**LPC 18:2 (entries 1 to 177 of 354)**

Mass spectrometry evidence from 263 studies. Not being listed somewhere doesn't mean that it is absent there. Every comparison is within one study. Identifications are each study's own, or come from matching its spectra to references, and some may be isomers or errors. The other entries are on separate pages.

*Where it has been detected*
blood plasma (Homo sapiens) | 48 studies
blood serum (Homo sapiens) | 19 studies
liver (Mus musculus) | 18 studies
blood plasma (Mus musculus) | 18 studies
blood serum (Mus musculus) | 13 studies
blood plasma (Rattus norvegicus) | 7 studies
feces (Homo sapiens) | 6 studies
cecal contents (Mus musculus) | 6 studies
heart (Mus musculus) | 5 studies
lung (Mus musculus) | 4 studies
cerebral cortex (Mus musculus) | 4 studies
subcutaneous adipose tissue (Homo sapiens) | 3 studies
liver (Homo sapiens) | 3 studies
brain (Mus musculus) | 3 studies
feces (Mus musculus) | 3 studies
kidney (Mus musculus) | 3 studies
skeletal muscle (Mus musculus) | 3 studies
sciatic nerve (Mus musculus) | 3 studies
hippocampus (Mus musculus) | 3 studies
blood serum (Rattus norvegicus) | 3 studies
feces (microbial community with Homo sapiens) | 3 studies
head (Drosophila melanogaster) | 2 studies
breast cancer cell lines (Homo sapiens) | 2 studies
kidney cancer cell lines (Homo sapiens) | 2 studies
liver cancer cell lines (Homo sapiens) | 2 studies
stomach cancer cell lines (Homo sapiens) | 2 studies
thyroid cancer cells (Homo sapiens) | 2 studies
urinary tract cancer cells (Homo sapiens) | 2 studies
visceral adipose tissue (Homo sapiens) | 2 studies
urine (Homo sapiens) | 2 studies
breast milk (Homo sapiens) | 2 studies
umbilical cord blood plasma (Homo sapiens) | 2 studies
blood (Homo sapiens) | 2 studies
left ventricle (Homo sapiens) | 2 studies
MIA PaCa-2 cells (Homo sapiens) | 2 studies
ear skin (Mus musculus) | 2 studies
basal ganglia (Mus musculus) | 2 studies
cerebellum (Mus musculus) | 2 studies
hypothalamus (Mus musculus) | 2 studies
medulla (Mus musculus) | 2 studies
midbrain (Mus musculus) | 2 studies
olfactory bulb (Mus musculus) | 2 studies
pons (Mus musculus) | 2 studies
thalamus (Mus musculus) | 2 studies
lung airways (Mus musculus) | 2 studies
right ventricle (Rattus norvegicus) | 2 studies
liver (Rattus norvegicus) | 2 studies
eggs (Aedes albopictus) | 1 study
bulb (Allium sativum) | 1 study
shoot (Arabidopsis thaliana) | 1 study
leaf (Arabidopsis thaliana) | 1 study
root (Arabidopsis thaliana) | 1 study
blood plasma (Bos taurus) | 1 study
follicular fluid (Bos taurus) | 1 study
blood serum (Bos taurus) | 1 study
skeletal muscle (Bos taurus) | 1 study
duodenum (Canis lupus familiaris) | 1 study
ileum (Canis lupus familiaris) | 1 study
blood plasma (Canis lupus familiaris) | 1 study
MDCK cells (Canis lupus familiaris) | 1 study
mother bulb (Corydalis yanhusuo) | 1 study
son bulb (Corydalis yanhusuo) | 1 study
skeletal muscle (Danio rerio) | 1 study
larva (Danio rerio) | 1 study
fruit (Eriobotrya japonica) | 1 study
fruit (Fragaria x ananassa) | 1 study
whole body (Haemonchus contortus) | 1 study
autonomic ganglia cancer cell lines (Homo sapiens) | 1 study
biliary tract cancer cell lines (Homo sapiens) | 1 study
bone cancer cell lines (Homo sapiens) | 1 study
central nervous system cancer cell lines (Homo sapiens) | 1 study
endometrium cancer cell lines (Homo sapiens) | 1 study
haematopoietic and lymphoid cancer cell lines (Homo sapiens) | 1 study
large intestine cancer cell lines (Homo sapiens) | 1 study
lung cancer cell lines (Homo sapiens) | 1 study
esophagus cancer cell lines (Homo sapiens) | 1 study
ovary cancer cell lines (Homo sapiens) | 1 study
pancreas cancer cell lines (Homo sapiens) | 1 study
pleura cancer cell lines (Homo sapiens) | 1 study
prostate cancer cell lines (Homo sapiens) | 1 study
salivary gland cancer cell lines (Homo sapiens) | 1 study
skin cancer cell lines (Homo sapiens) | 1 study
soft tissue cancer cell lines (Homo sapiens) | 1 study
upper aerodigestive tract cancer cell lines (Homo sapiens) | 1 study
HEK293 cells (Homo sapiens) | 1 study
SKOV3IP1 cells (Homo sapiens) | 1 study
scalp (Homo sapiens) | 1 study
dried blood spots (Homo sapiens) | 1 study
Huh7 cells (Homo sapiens) | 1 study
Huh-7 Lok cells (Homo sapiens) | 1 study
GSC 8-11 cells (Homo sapiens) | 1 study
pancreatic cyst fluid (Homo sapiens) | 1 study
skeletal muscle (Homo sapiens) | 1 study
muscle (Homo sapiens) | 1 study
B-cell ALL cell lines (Homo sapiens) | 1 study
CML cell lines (Homo sapiens) | 1 study
Ewing sarcoma cell lines (Homo sapiens) | 1 study
T-cell lymphoma cell lines (Homo sapiens) | 1 study
bile duct cancer cell lines (Homo sapiens) | 1 study
chondrosarcoma cell lines (Homo sapiens) | 1 study
colorectal cancer cell lines (Homo sapiens) | 1 study
endometrial cancer cell lines (Homo sapiens) | 1 study
esophageal cancer cell lines (Homo sapiens) | 1 study
glioma cells (Homo sapiens) | 1 study
NSCLC cell lines (Homo sapiens) | 1 study
small cell lung cancer cells (Homo sapiens) | 1 study
diffuse large B-cell lymphoma cell lines (Homo sapiens) | 1 study
Hodgkin lymphoma cell lines (Homo sapiens) | 1 study
medulloblastoma cell lines (Homo sapiens) | 1 study
melanoma cell lines (Homo sapiens) | 1 study
mesothelioma cell lines (Homo sapiens) | 1 study
neuroblastoma cell lines (Homo sapiens) | 1 study
osteosarcoma cell lines (Homo sapiens) | 1 study
ovarian cancer cell lines (Homo sapiens) | 1 study
pancreatic cancer cell lines (Homo sapiens) | 1 study
soft tissue sarcoma cells (Homo sapiens) | 1 study
upper aerodigestive cancer cells (Homo sapiens) | 1 study
K562 cells (Homo sapiens) | 1 study
iPSC-derived cardiomyocytes (Homo sapiens) | 1 study
tongue (Homo sapiens) | 1 study
jejunum lumen (Homo sapiens) | 1 study
melanoma xenograft tumor (Homo sapiens with Mus musculus) | 1 study
esophagus (Homo sapiens) | 1 study
22Rv1 cells (Homo sapiens) | 1 study
induced pluripotent stem cells (Homo sapiens) | 1 study
pluripotent stem cells (Homo sapiens) | 1 study
definitive endoderm (Homo sapiens) | 1 study
anterior foregut endoderm (Homo sapiens) | 1 study
lung progenitor cells (Homo sapiens) | 1 study
hepatocytes (Homo sapiens) | 1 study
cord blood plasma (Homo sapiens) | 1 study
HOG cells (Homo sapiens) | 1 study
bone (Homo sapiens) | 1 study
brain organoids (Homo sapiens) | 1 study
adipose stem cells (Homo sapiens) | 1 study
stool (Homo sapiens) | 1 study
superior frontal grey matter (Homo sapiens) | 1 study
superior frontal white matter (Homo sapiens) | 1 study
superior parietal grey matter (Homo sapiens) | 1 study
superior parietal white matter (Homo sapiens) | 1 study
thyroid (Homo sapiens) | 1 study
fallopian tube epithelial cells (Homo sapiens) | 1 study
ovarian cancer cells (Homo sapiens) | 1 study
A375 cells (Homo sapiens) | 1 study
hippocampus (Homo sapiens) | 1 study
red blood cells (Homo sapiens) | 1 study
MDA-MB-231 cells (Homo sapiens) | 1 study
aortic valve (Homo sapiens) | 1 study
MCF-7 cells (Homo sapiens) | 1 study
T-47D cells (Homo sapiens) | 1 study
A549 cells (Homo sapiens) | 1 study
ARPE-19 cells (Homo sapiens) | 1 study
PANC-1 cells (Homo sapiens) | 1 study
vitreous humor (Homo sapiens) | 1 study
Hep3B cells (Homo sapiens) | 1 study
RCC4 cells (Homo sapiens) | 1 study
HT-1080 cells (Homo sapiens) | 1 study
glioblastoma stem cells (Homo sapiens) | 1 study
white adipose tissue (Homo sapiens) | 1 study
leaf (Lactuca sativa) | 1 study
liver (Macaca fascicularis) | 1 study
hepatic portal vein serum (Macaca fascicularis) | 1 study
fruit (Malus domestica) | 1 study
blood plasma (Mesocricetus auratus) | 1 study
whole animal (Metacarcinus magister) | 1 study
adrenal gland (Mus musculus) | 1 study
brown adipose tissue (Mus musculus) | 1 study
eye (Mus musculus) | 1 study
small intestine (Mus musculus) | 1 study
testis (Mus musculus) | 1 study
white adipose tissue (Mus musculus) | 1 study
bone marrow (Mus musculus) | 1 study
proximal small intestine (Mus musculus) | 1 study
distal small intestine (Mus musculus) | 1 study
gastric antrum (Mus musculus) | 1 study
gastric corpus (Mus musculus) | 1 study
retina (Mus musculus) | 1 study